Title: Rattus norvegicus Dimethyladenosine transferase 2, mitochondrial (Tfb2m)

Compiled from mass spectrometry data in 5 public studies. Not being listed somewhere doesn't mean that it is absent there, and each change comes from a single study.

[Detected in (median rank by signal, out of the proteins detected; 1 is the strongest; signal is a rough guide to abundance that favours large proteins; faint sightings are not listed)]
• kidney tubules; rank 4000 of 5900 (1 study)
• heart; rank 4300 of 6500 (2 studies, 4300 to 4400)
• kidney; rank 4700 of 7600 (2 studies, 3900 to 5500)

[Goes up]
• doxorubicin vs saline — hearts of young Sprague-Dawley rats, males and females pooled — quantified only in doxorubicin (n=6)